## ICAM1, Intercellular adhesion molecule 1 in Macaca mulatta [G7NKZ5]

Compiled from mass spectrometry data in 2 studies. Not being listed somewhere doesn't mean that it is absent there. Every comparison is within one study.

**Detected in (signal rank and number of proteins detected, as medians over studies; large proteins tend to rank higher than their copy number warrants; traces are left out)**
lung | rank 260 of 6200 (1 study)
spleen | rank 480 of 6400 (1 study)
thymus | rank 1700 of 6800 (1 study)
thyroid gland | rank 1600 of 5000 (1 study)
stomach | rank 1800 of 6600 (1 study)
skin of back | rank 1700 of 5300 (1 study)
cecum | rank 1900 of 6500 (1 study)
uterus | rank 1900 of 4800 (1 study)
kidney | rank 2200 of 5900 (1 study)
fallopian tube | rank 2300 of 6400 (1 study)
carotid artery | rank 2200 of 4500 (1 study)
adrenal gland | rank 3000 of 7100 (1 study)
femoral vein | rank 2100 of 3300 (1 study)
duodenum | rank 3000 of 5900 (1 study)
ovary | rank 2700 of 4400 (1 study)
pituitary gland | rank 3800 of 7200 (1 study)
ileocecum | rank 3200 of 5300 (1 study)
pancreas | rank 3300 of 5300 (1 study)

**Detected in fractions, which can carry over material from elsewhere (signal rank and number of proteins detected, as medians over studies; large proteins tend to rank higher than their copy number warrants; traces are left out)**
amniotic fluid, depleted of abundant proteins | rank 230 of 1300 (1 study)